# MED31 – Mediator of RNA polymerase II transcription subunit 31 in Homo sapiens [Q9Y3C7]

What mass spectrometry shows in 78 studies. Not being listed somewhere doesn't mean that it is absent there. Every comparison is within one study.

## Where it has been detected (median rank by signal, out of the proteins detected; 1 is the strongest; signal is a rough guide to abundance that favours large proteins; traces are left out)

• NBL-S cells | no. 2200 of 3900 (1 study)
• NLF cells | no. 2300 of 3600 (1 study)
• iPSC-derived macrophages | no. 3700 of 9100 (1 study)
• neurons | no. 3000 of 5800 (1 study)
• Jurkat cells | no. 3800 of 8300 (2 studies, 3700 to 3900)
• stem cell-derived cerebral organoids | no. 3100 of 5600 (1 study)
• AC16 cells | no. 3500 of 6500 (2 studies, 3300 to 3600)
• double-positive cells | no. 3300 of 5800 (1 study)
• KM12 cells | no. 3900 of 6700 (1 study)
• A375 cells | no. 4100 of 7100 (2 studies, 2600 to 5500)
• OVCAR-3 cells | no. 4500 of 8700 (2 studies, 3600 to 5400)
• HCT116 cells | no. 4500 of 8500 (4 studies, 2900 to 6900)
• LP-1 cells | no. 4400 of 8100 (1 study)
• urothelial cells (Homo sapiens with BK polyomavirus) | no. 4200 of 7500 (1 study)
• urothelial cells | no. 4400 of 7500 (1 study)
• SW480 cells | no. 4800 of 8800 (2 studies, 4400 to 5200)
• MCF10A cells | no. 4100 of 6300 (1 study)
• SK-N-BE(2) cells | no. 4600 of 7600 (1 study)
• fibroblasts (Homo sapiens with Human betaherpesvirus 5) | no. 4400 of 6900 (1 study)
• K029A cells | no. 4300 of 6600 (1 study)
• induced hepatocytes | no. 4100 of 5900 (1 study)
• HEK293 cells | no. 4700 of 7700 (5 studies, 3500 to 7200)
• MV4-11 cells | no. 4900 of 8400 (2 studies, 4600 to 5200)
• OPM-2 cells | no. 4800 of 8100 (1 study)
• LS180 cells | no. 5700 of 11000 (1 study)
• OV231 cells | no. 4600 of 7200 (1 study)
• HAP1 cells | no. 4600 of 7100 (1 study)
• colorectal cancer organoids | no. 4400 of 6400 (1 study)
• MCF-7 cells | no. 4900 of 7600 (5 studies, 4000 to 5800)
• renal proximal tubular epithelial cells (Homo sapiens with BK polyomavirus) | no. 4900 of 7500 (1 study)
• SH-SY5Y cells | no. 5500 of 9400 (4 studies, 2600 to 6300)
• OECM-1 cells | no. 4600 of 6700 (1 study)
• OV81.2 cells | no. 4900 of 7200 (1 study)
• neural progenitor cells | no. 4900 of 7300 (3 studies, 3600 to 5000)
• SUM159PT cells | no. 4900 of 7200 (1 study)
• leukemic stem/progenitor cells | no. 5100 of 7800 (1 study)
• RKO cells | no. 4900 of 7000 (1 study)
• K562 cells | no. 4800 of 6900 (1 study)
• HMC3 cells | no. 5300 of 8100 (2 studies, 5000 to 5600)
• MDA-MB-231 cells | no. 5700 of 9500 (2 studies, 5000 to 6400)
• DLD-1 cells | no. 5700 of 9300 (2 studies, 5300 to 6100)
• MDA-MB-468 cells | no. 6100 of 11000 (1 study)
• renal proximal tubular epithelial cells | no. 5100 of 7500 (1 study)
• fibroblasts | no. 5100 of 7600 (1 study)
• embryoid bodies | no. 5800 of 9500 (1 study)
• MD55A3 cells | no. 5200 of 7700 (1 study)
• induced pluripotent stem cells | no. 5900 of 9600 (3 studies, 4600 to 6700)
• BT-20 cells | no. 5400 of 8100 (1 study)
• kidney endothelial cells | no. 5600 of 8500 (1 study)
• brain endothelial cells | no. 5700 of 8500 (1 study)
• blood outgrowth endothelial cells | no. 5600 of 8300 (1 study)
• lung endothelial cells | no. 5800 of 8500 (1 study)
• Huh7 cells | no. 6000 of 9000 (4 studies, 4700 to 7500)
• HT-29 cells | no. 6100 of 9400 (2 studies, 5900 to 6300)
• HUVEC | no. 6000 of 8900 (2 studies, 5800 to 6300)
• T-REx-293 cells | no. 6100 of 8900 (1 study)
• liver endothelial cells | no. 5900 of 8400 (1 study)
• Merkel cell carcinoma xenograft tumor (Homo sapiens with Mus musculus) | no. 6700 of 11000 (1 study)
• colorectal tumor | no. 6500 of 10000 (1 study)
• 1321N1 cells | no. 6800 of 11000 (1 study)
• iPSC-derived cardiomyocytes | no. 7000 of 11000 (1 study)
• SK-MEL-28 cells | no. 7100 of 11000 (1 study)

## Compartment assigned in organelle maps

• nucleus | U2OS cells, NCI-H1568 cells, NCI-H1975 cells, NCI-H2009 cells, NCI-H727 cells, HEK293 cells
• high-density nucleosol, including ribosome | HCC827 cells, MCF7 cells, U251 cells

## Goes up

• 8 uM Bortezomib (4 h) vs untreated, proliferative cells, in human IMR90 lung fibroblasts: 1.5× (n=4)
• chronic BRAF-inhibitor resistant vs parental, both DMSO-treated, in human K029A melanoma cells: 1.4× (n=3)
• crenolanib plus HPI-1 combination vs DMSO control, in human MOLM-14 acute myeloid leukemia cells: 1.4× (n=3)

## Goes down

• RS-35d (20 µM, 24 h) vs DMSO vehicle, in human BxPC-3 pancreatic ductal adenocarcinoma cells: 8.6× (n=3)
• doxycycline-induced EWSR1-FLI1 knockdown vs untreated, in human CHLA-10 Ewing sarcoma cells with doxycycline-inducible EWSR1-FLI1 shRNA: 2.3× (n=3)
• HSV-1 infection 48 h vs 0 h, in human gingival fibroblasts cultured in vitro: 1.9× (n=3)
• Zika virus infection vs mock, in empty-vector control cells, in human Huh7.5 hepatoma cells transduced with lentivirus: 2× (n=4)
• apical-out suspension culture vs Matrigel culture, both in differentiation medium for 6 days, in human jejunal enteroids derived from adult stem cells: quantified only in Matrigel enteroids (n=4)
• palbociclib (7 days) vs DMSO, in serum-containing medium, in human MDA-MB-231 breast cancer cells: 1.6× (n=2)
• palbociclib (7 days) vs DMSO, serum-free medium for the last 24 h, in human MDA-MB-231 breast cancer cells: 1.5× (n=3)
• JWJ-01-306 (5 days) vs DMSO, in human pancreatic ductal adenocarcinoma cells: 1.5× (n=3)
• sotorasib plus JWJ-01-306 vs sotorasib alone (5 days), in human pancreatic ductal adenocarcinoma cells: 1.7× (n=3)
• 4 days vs 0 min of differentiation, in human pluripotent stem cells differentiating into cerebral organoids: 1.3× (n=4)
• aging vs control, in human WI-38 fibroblast cells: 2×

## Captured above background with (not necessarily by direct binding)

• GFP-RPB1 pull-down vs blocked beads, UV-irradiated wild-type cells, in GFP-Trap pull-downs from human cells expressing GFP-RPB1: quantified only in WT UV (n=4)
• PARP10 pull-down vs control pull-down, in His-PARP10 pull-downs from human HCT116 cell lysate: 2× (n=4)
• HA-RPB3 pull-down vs untagged control pull-down, in anti-HA pull-downs of the chromatin fraction from human U2OS SPT6-AID cells: quantified only in HA-RPB3 control (n=3)

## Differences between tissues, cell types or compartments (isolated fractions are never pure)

• nucleus vs cytosol, resting cells, in Homo sapiens CD4+ T cells: 5.1× higher (n=3)
• nuclear vs cytoplasmic fraction, mock-infected, in Homo sapiens foreskin fibroblasts: quantified only in Nucleus mock (n=3)
• nucleus vs cytosol, in human neural stem cells: 1.6× lower (n=4)